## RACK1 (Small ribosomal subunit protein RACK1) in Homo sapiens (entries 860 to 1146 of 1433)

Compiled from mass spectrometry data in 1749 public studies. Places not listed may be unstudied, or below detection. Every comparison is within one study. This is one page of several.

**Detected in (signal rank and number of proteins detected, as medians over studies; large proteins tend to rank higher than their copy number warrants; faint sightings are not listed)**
* neutrophils	#760 of 3100 (4 studies, 620 to 1000)
* mural thrombus	#580 of 1700 (1 study)
* right atrium	#1000 of 5200 (2 studies, 740 to 1300)
* testis	#870 of 3900 (2 studies, 860 to 890)
* nasal secretions	#520 of 1400 (1 study)
* small intestine epithelium	#420 of 890 (1 study)
* RC-K8 cells	#1300 of 7800 (1 study)
* occipital cortex	#880 of 3800 (1 study)
* cerebellar cortex	#480 of 1100 (2 studies, 220 to 740)
* blood neutrophils	#840 of 3500 (10 studies, middle half 660 to 1100)
* frontal cortex	#840 of 3500 (6 studies, 490 to 1000)
* inner limiting membrane	#370 of 670 (1 study)
* HEK293T cells (Homo sapiens with Human immunodeficiency virus 1)	#430 of 890 (1 study)
* bronchoalveolar lavage fluid	#630 of 1900 (4 studies, 410 to 1100)
* parietal cortex	#900 of 3700 (1 study)
* umbilical artery	#330 of 500 (1 study)
* medulla oblongata	#810 of 2900 (1 study)
* gingival crevicular fluid (Homo sapiens with microbial community)	#750 of 2500 (1 study)
* nucleus pulposus	#440 of 830 (1 study)
* dorsolateral prefrontal cortex	#830 of 2800 (1 study)
* saliva	#490 of 980 (2 studies, 420 to 560)
* kidney tubulointerstitium	#1300 of 6800 (1 study)
* outer annulus fibrosus	#630 of 1500 (1 study)
* heart left ventricle	#900 of 3100 (5 studies, 700 to 1400)
* intervertebral disc	#600 of 1400 (1 study)
* temporal artery	#1000 of 4200 (1 study)
* seminal vesicle	#690 of 1800 (1 study)
* temporal lobe	#1000 of 3800 (1 study)
* hippocampus	#1000 of 4100 (4 studies, 440 to 1400)
* sputum	#770 of 2200 (2 studies, 340 to 1200)
* type 1 skeletal muscle fibers	#720 of 1900 (1 study)
* drain fluid	#650 of 1500 (1 study)
* metastatic tumor	#770 of 2100 (1 study)
* muscle-tendon tissue	#930 of 3000 (1 study)
* perirhinal cortex	#1200 of 4900 (1 study)
* temporal cortex	#1200 of 4800 (2 studies, 1100 to 1300)
* sural nerve	#530 of 920 (1 study)
* type 2 skeletal muscle fibers	#770 of 1900 (1 study)
* VL-17A cells	#1400 of 6100 (1 study)
* surgical drain fluid	#730 of 1700 (1 study)
* white matter	#1000 of 3100 (4 studies, 750 to 1300)
* lymph node perfusate	#710 of 1500 (1 study)
* leukocytes	#550 of 880 (1 study)
* amygdala	#770 of 1700 (1 study)
* thrombus	#910 of 2300 (1 study)
* inner annulus fibrosus	#610 of 970 (1 study)
* left atrial appendage	#910 of 2200 (1 study)
* left ventricle myocardium	#1000 of 2700 (2 studies, 300 to 1800)
* blood	#1200 of 3400 (1 study)
* premotor cortex	#1200 of 3700 (1 study)
* NP/inner annulus fibrosus	#630 of 990 (1 study)
* urine	#930 of 2100 (2 studies, 630 to 1200)
* motor cortex	#1100 of 3000 (1 study)
* sweat	#650 of 940 (1 study)
* carotid artery	#1000 of 2200 (1 study)
* lung microvascular endothelial cells	#1600 of 4600 (1 study)
* PANC-1 and stellate cell co-culture	#1100 of 2200 (1 study)
* soleus muscle	#1900 of 4700 (2 studies, 570 to 3300)
* occipital artery	#2000 of 4200 (1 study)

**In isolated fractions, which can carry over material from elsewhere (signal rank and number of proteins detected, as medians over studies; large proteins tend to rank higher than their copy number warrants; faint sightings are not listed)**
* melanoma cells, 40S ribosomal subunits	#1 of 460 (1 study)
* JEG-3 cells, extracellular vesicles	#6 of 1600 (1 study)
* HEK293 cells, polysome fractions 9-10	#17 of 2900 (1 study)
* 16HBE14o- cells, extracellular vesicles	#11 of 830 (1 study)
* melanoma cells, 80S monosomes	#6 of 250 (1 study)
* BLaER1 cells, chromatin	#32 of 4800 (1 study)
* C-33 A cells, cytoplasm	#25 of 2300 (1 study)
* MDS-L cells, nucleus	#30 of 2400 (1 study)
* melanoma cells, 60S ribosomal subunits	#9 of 200 (1 study)
* JEG-3 cells, extracellular vesicles (Homo sapiens with Zika virus)	#28 of 1600 (1 study)
* HEK293F cells, sucrose cushion pellet	#32 of 2000 (1 study)
* IMR-90 cells, insoluble fraction	#63 of 7300 (1 study)
* Expi293F cells, extracellular vesicles	#43 of 2900 (1 study)
* SHEP21N cells, membranes	#46 of 3200 (1 study)
* MHCCLM3 cells, extracellular vesicles	#32 of 1500 (1 study)
* HEK293 cells, polysome fractions 11-20	#42 of 2300 (1 study)
* kidney organoids, cellular fraction	#57 of 4100 (1 study)
* T128 cells, cell surface	#47 of 2800 (1 study)
* SW1353 cells, ribosomes	#18 of 360 (1 study)
* AC16 cells, extracellular vesicles	#44 of 2000 (1 study)
* mammary epithelial cells, ribosomes	#30 of 880 (1 study)
* HEK293F cells, cytoplasm	#77 of 5700 (1 study)
* HT-1197 cells, amyloid fraction	#43 of 1500 (1 study)
* MHCC97L cells, extracellular vesicles	#44 of 1500 (1 study)
* foreskin fibroblasts, cytoplasm	#89 of 5900 (1 study)
* umbilical vein endothelial cells, mitochondria	#63 of 2900 (1 study)
* MIHA cells, extracellular vesicles	#51 of 1800 (1 study)
* engineered vascular tissue, ECM-enriched extract (guanidine)	#110 of 7800 (1 study)
* SiHa cells, cytoplasm	#58 of 2200 (1 study)
* engineered vascular tissue, soluble extract	#120 of 8100 (1 study)
* HEK293 cells, cytosol	#62 of 2200 (2 studies, 51 to 74)
* EBV B lymphoblastoid cells, cell surface	#70 of 2700 (1 study)
* HEK293 cells, Sarkosyl-soluble fraction	#79 of 3300 (1 study)
* fibroblasts, organelles (Homo sapiens with Murine respirovirus)	#110 of 6700 (1 study)
* fibroblasts, organelles	#120 of 6700 (1 study)
* AGS cells, extracellular vesicles (Homo sapiens with Helicobacter pylori)	#56 of 1600 (1 study)
* HIPEC cells, extracellular vesicles (Homo sapiens with Human betaherpesvirus 5)	#69 of 2300 (1 study)
* Jurkat cells, nucleus	#66 of 1900 (1 study)
* HEK293T cells, virus-like particles	#19 of 150 (1 study)
* NCI-H358 tumoroids, extracellular matrix extract	#77 of 2500 (1 study)
* HEK293F cells, cytosol	#83 of 2900 (1 study)
* fibroblasts, ribosomes	#31 of 400 (1 study)
* rhabdomyosarcoma cells, membranes	#100 of 4500 (1 study)
* MOLM-13 cells, mitochondria	#72 of 2100 (1 study)
* umbilical vein endothelial cells, mitochondria (Homo sapiens with Acinetobacter baumannii)	#80 of 2600 (1 study)
* RT4 cells, amyloid fraction	#58 of 1300 (1 study)
* kidney organoids, extracellular matrix	#96 of 3500 (1 study)
* virions (Zaire ebolavirus with Homo sapiens)	#94 of 3300 (1 study)
* HEK293 cells, extracellular vesicles	#46 of 770 (1 study)
* trophectoderm stem cells, nanovesicles	#77 of 2100 (1 study)
* HIPEC cells, extracellular vesicles	#81 of 2200 (1 study)
* HUVEC, extracellular matrix deposit	#71 of 1700 (1 study)
* A549 cells, nucleus	#68 of 1500 (1 study)
* BEAS-2B cells, nucleus	#100 of 3600 (1 study)
* BV-173 cells, cell surface	#90 of 2500 (1 study)
* breast adipose tissue, extracellular vesicles	#86 of 2300 (1 study)
* BEAS-2B cells, cytoplasm	#110 of 3800 (1 study)
* MCF-7 cells, extracellular vesicles	#84 of 2000 (4 studies, 24 to 300)
* MIA PaCa-2 cells, membranes	#89 of 2300 (1 study)
* PC-3 cells, extracellular vesicles	#110 of 3600 (1 study)
* KOPN-8 cells, cell surface	#88 of 2100 (1 study)
* SK-BR-3 cells, membranes	#95 of 2500 (1 study)
* Expi293F cells, ribosomes	#39 of 410 (1 study)
* Huh7 cells, polysomes (Homo sapiens with Dengue virus)	#58 of 880 (1 study)
* HEK293F cells, microsomes	#120 of 3500 (1 study)
* Huh7 cells, polysomes (Homo sapiens with Zika virus)	#62 of 960 (1 study)
* AMO-1 cells, cell surface	#100 of 2600 (3 studies, 83 to 240)
* Huh7 cells, culture medium	#76 of 1400 (1 study)
* Huh7 cells, polysomes	#64 of 990 (1 study)
* DOK cells, migrasomes	#97 of 2300 (1 study)
* RS4;11 cells, cell surface	#100 of 2600 (1 study)
* MDA-MB-231 cells, cytosol	#130 of 4200 (1 study)
* U2OS cells, microtubule-enriched residue	#110 of 2800 (1 study)
* primary NK cells, extracellular vesicles	#90 of 1700 (1 study)
* CD4+ T cells, extracellular vesicles	#69 of 1000 (1 study)
* Jurkat cells, extracellular vesicles	#120 of 3100 (2 studies, 97 to 150)
* Huh7 cells, polysomes (Homo sapiens with Poliovirus)	#70 of 990 (1 study)
* HCT116 cells, cytoplasm	#120 of 3000 (2 studies, 95 to 150)
* HEK293 cells, soluble fraction	#150 of 4300 (1 study)
* A549 cells, early endosomes (Homo sapiens with Influenza A virus)	#200 of 7400 (1 study)
* CD138+ myeloma plasma cells, cell surface	#42 of 330 (1 study)
* A549 cells, culture medium	#120 of 2900 (2 studies, 110 to 140)
* L363 cells, cell surface	#130 of 3000 (1 study)
* HEK293T cells, FUS droplets	#120 of 2400 (1 study)
* LAPC-4 cells, extracellular vesicles	#180 of 5600 (1 study)
* MDA-MB-468 cells, culture medium	#120 of 2400 (1 study)
* B-ALL cell lines, cell surface	#69 of 750 (1 study)
* AGS cells, extracellular vesicles	#97 of 1400 (1 study)
* HPDE6-C7 cells, cell-derived extracellular matrix	#62 of 570 (1 study)
* HEK293 cells, nucleus	#91 of 1200 (1 study)
* RPMI 8226 cells, cell surface	#140 of 2900 (2 studies, 110 to 170)
* U2OS cells, SDS-insoluble fraction	#83 of 1000 (1 study)
* PNT2 cells, membranes	#150 of 3000 (1 study)
* MEG-01 cells, secretome	#130 of 2300 (1 study)
* U937 cells, culture medium	#120 of 2100 (1 study)
* ARH-77 cells, cell surface	#140 of 2500 (1 study)
* HCT116 cells, nucleus	#150 of 3100 (4 studies, 110 to 260)
* BEL-1 cells, cell surface	#130 of 2300 (1 study)
* HUVEC, culture medium	#150 of 3100 (1 study)
* HCT116 cells, culture medium	#140 of 2400 (2 studies, 94 to 180)
* endothelial cells, extracellular vesicles	#93 of 1100 (1 study)
* H1299 cells, nuclear inclusions	#160 of 3300 (1 study)
* HL-60 cells, nucleus	#100 of 1300 (1 study)
* apoptotic bodies, extracellular vesicles	#140 of 2200 (1 study)
* OVCAR-8 cells, cell surface	#100 of 1300 (1 study)
* liver, microsomes	#180 of 3800 (1 study)
* HEK293F cells, nucleus	#210 of 5100 (1 study)
* U2OS cells, mitochondria-enriched membranes	#180 of 3900 (1 study)
* KG-1a cells, SMA-resistant membranes	#150 of 2700 (1 study)
* Man-13 embryonic stem cells, culture medium	#140 of 2300 (1 study)
* 16HBE14o- cells, microvesicles	#180 of 3800 (1 study)
* HEK293 cells, chromatin	#200 of 4500 (1 study)
* 1411H cells, culture medium	#97 of 990 (1 study)
* substantia nigra pars compacta, neuromelanin granules	#110 of 1200 (1 study)
* breast fibroblasts, extracellular vesicles	#100 of 1100 (1 study)
* prostate cancer cells, culture medium	#190 of 3600 (2 studies, 160 to 230)
* THP-1 cells, culture medium	#140 of 2000 (1 study)
* HEK293T cells, culture medium	#130 of 1600 (1 study)
* pancreatic cancer cell lines, culture medium	#210 of 4100 (1 study)
* HCT116 cells, extracellular vesicles	#140 of 1800 (1 study)
* induced pluripotent stem cells, mitochondria-enriched membranes	#190 of 3300 (1 study)
* RKO cells, culture medium	#150 of 2200 (1 study)
* HEK293T cells, polyG inclusions	#75 of 520 (1 study)
* LS1034 cells, culture medium	#250 of 5700 (1 study)
* U2OS cells, nucleus	#160 of 2300 (2 studies, 89 to 230)
* HCT116 cells, membranes	#180 of 3100 (2 studies, 180 to 190)
* A549 cells, cytosol	#52 of 240 (1 study)
* MOLM-14 cells, extracellular vesicles	#180 of 2800 (1 study)
* induced pluripotent stem cells, culture medium	#130 of 1600 (1 study)
* A431 cells, culture medium	#110 of 1100 (1 study)
* BJ fibroblasts, protein aggregates	#130 of 1500 (1 study)
* activated naive B cells, cytoplasm	#82 of 560 (1 study)
* MDA-MB-231 cells, culture medium	#170 of 2300 (4 studies, 150 to 260)
* vascular smooth muscle cells, extracellular vesicles	#170 of 2300 (2 studies, 100 to 240)
* myotubes, culture medium	#180 of 2500 (1 study)
* endothelial cells, soluble fraction	#82 of 530 (1 study)
* myoblasts, membranes	#200 of 3000 (1 study)
* A549 cells, cytosol (Homo sapiens with Influenza A virus)	#56 of 240 (1 study)
* dermis, salt-extractable matrix	#91 of 640 (1 study)
* HEK293T cells, extracellular vesicles	#170 of 2300 (4 studies, 91 to 420)
* appendix, lysosome-enriched fraction	#170 of 2100 (1 study)
* A549 cells, late endosomes (Homo sapiens with Influenza A virus)	#310 of 7200 (1 study)
* NGP cells, plasma membrane	#270 of 5500 (1 study)
* MDA-MB-231 cells, extracellular vesicles	#160 of 1900 (5 studies, 80 to 440)
* pancreatic stellate cells, culture medium	#170 of 2100 (1 study)
* brain microvascular endothelial cells, culture medium	#150 of 1700 (1 study)
* LoVo cells, extracellular vesicles	#170 of 2000 (1 study)
* MIA PaCa-2 cells, culture medium	#190 of 2600 (2 studies, 190 to 200)
* brain microvascular endothelial cells, extracellular vesicles	#150 of 1500 (3 studies, 70 to 160)
* LNCaP cells, extracellular vesicles	#240 of 3800 (1 study)
* HAP1 cells, mitochondria	#200 of 2700 (1 study)
* MM.1S cells, cell surface	#210 of 2900 (1 study)
* HEK293 cells, nucleoplasm	#240 of 3700 (2 studies, 64 to 410)
* PC-3 cells, membranes	#260 of 4600 (1 study)
* pancreatic ductal adenocarcinoma cells, secretome	#220 of 3100 (1 study)
* iPSC-derived cardiac fibroblast matrix, decellularized extracellular matrix	#300 of 5700 (1 study)
* H69AR cells, membranes	#110 of 830 (1 study)
* OMM2.5 cells, extracellular vesicles	#160 of 1600 (1 study)
* virions (Human betaherpesvirus 5 with Homo sapiens)	#190 of 2300 (2 studies, 130 to 250)
* gastric mucus, mucus	#120 of 970 (1 study)
* angular gyrus, sarkosyl-insoluble fraction	#350 of 7500 (1 study)
* KM12L4a cells, culture medium	#210 of 2700 (1 study)
* retina, extracellular vesicles	#150 of 1300 (1 study)
* K562 cells, lysosomes	#260 of 3700 (1 study)
* fibroblasts, mitochondria-enriched membranes	#240 of 3100 (1 study)
* 16HBE14o- cells, microvesicles (Homo sapiens with Mycobacteroides abscessus)	#290 of 4500 (1 study)
* HBEC3-KT cells, culture medium	#92 of 460 (1 study)
* HNSCC cell lines, culture medium	#240 of 3000 (1 study)
* COLO 205 cells, extracellular vesicles	#200 of 2100 (1 study)
* KE-37 cells, centrosomes	#240 of 3000 (1 study)
* cerebral cortex, microvessels	#350 of 6100 (1 study)
* breast, extracellular matrix	#100 of 540 (1 study)
* CD8+ T cells, extracellular vesicles	#110 of 580 (1 study)
* PANC-1 cells, culture medium	#240 of 2800 (1 study)
* KBM-7 cells, chromatin	#260 of 3200 (1 study)
* RPE1 cells, chromatin	#310 of 4600 (1 study)
* UM-UC-3 cells, extracellular matrix	#120 of 650 (1 study)
* OE21 cells, culture medium	#160 of 1200 (1 study)
* lung cancer cell lines, culture medium	#290 of 4100 (1 study)
* THP-1 macrophages, culture medium	#160 of 1200 (3 studies, 140 to 200)
* MCF7 cells, nucleus	#140 of 980 (1 study)
* K562 cells, NP-40-soluble fraction	#340 of 5400 (1 study)
* NBL-S cells, plasma membrane	#320 of 4800 (1 study)
* fetal cortex cerebroids, cellular CHAPS-soluble fraction	#240 of 2700 (1 study)
* K562 cells, extracellular vesicles	#200 of 1700 (2 studies, 170 to 230)
* naive pluripotent stem cells, chromatin	#360 of 5600 (1 study)
* trophectoderm stem cells, cell surface	#150 of 1000 (1 study)
* DiFi cells, extracellular nanoparticles	#170 of 1300 (1 study)
* pancreatic cancer cells, culture medium	#180 of 1300 (1 study)
* SH-SY5Y cells, extracellular neuromelanin-like granules	#210 of 1900 (1 study)
* TOM-1 cells, cell surface	#240 of 2300 (1 study)
* HEK293 cells, culture medium	#250 of 2500 (1 study)
* HD-MB03 cells, nucleus	#230 of 2200 (1 study)
* liver, low-speed pellet	#300 of 3600 (1 study)
* fibroblasts, nucleus	#410 of 6600 (1 study)
* myeloma plasma cells, cell surface	#230 of 2000 (1 study)
* C91/PL cells, virions (Homo sapiens with Human T-lymphotropic virus 1)	#230 of 2100 (1 study)
* fibroblasts, nucleus (Homo sapiens with Murine respirovirus)	#420 of 6600 (1 study)
* SUIT-2 cells, culture medium	#220 of 1900 (1 study)
* Caco-2 cells, culture medium	#240 of 2100 (2 studies, 160 to 320)
* pancreatic stellate cells, cell surface	#220 of 1800 (1 study)
* LoVo cells, culture medium	#240 of 2100 (1 study)
* HUVEC, extracellular vesicles (Homo sapiens with Zika virus)	#140 of 660 (1 study)
* colorectal cancer cell lines, culture medium	#340 of 4100 (1 study)
* retina, lysis buffer extract	#350 of 4400 (1 study)
* pancreatic cancer stem cells, culture medium	#200 of 1400 (1 study)
* SW480 cells, culture medium	#320 of 3700 (2 studies, 250 to 390)
* SW480 cells, extracellular vesicles	#220 of 1600 (2 studies, 200 to 230)
* Caco-2 cells, extracellular vesicles	#220 of 1700 (1 study)
* MT-2 cells, culture medium (Homo sapiens with human T-lymphotropic virus 1)	#160 of 830 (1 study)
* SK-N-BE(2)-C cells, plasma membrane	#380 of 4900 (1 study)
* angular gyrus, Sarkosyl-soluble fraction	#340 of 4000 (1 study)
* regulatory T cells, extracellular vesicles	#160 of 840 (1 study)
* MIA PaCa-2 cells, cell surface	#200 of 1300 (1 study)
* K562 cells, lysosomal insoluble fraction	#330 of 3600 (1 study)
* skin, cellular extract	#210 of 1500 (1 study)
* SEM cells, cell surface	#270 of 2400 (1 study)
* natural killer cells, extracellular vesicles	#150 of 700 (1 study)
* fibroblasts, culture medium	#210 of 1300 (1 study)
* ASC52telo cells, extracellular vesicles	#340 of 3700 (1 study)
* neuroblastoma xenograft, plasma membrane	#370 of 4300 (1 study)
* cancer-associated fibroblasts, culture medium	#370 of 4100 (1 study)
* RPE1 cells, DNA-protein cross-links	#270 of 2200 (1 study)
* HT-29 cells, culture medium	#270 of 2200 (1 study)
* HepaRG cells, culture medium	#150 of 640 (1 study)
* HEK293T cells, microsomes	#460 of 6400 (1 study)
* P493-6 cells, membranes	#300 of 2700 (1 study)
* HL-60 cells, SMA-resistant membranes	#220 of 1400 (1 study)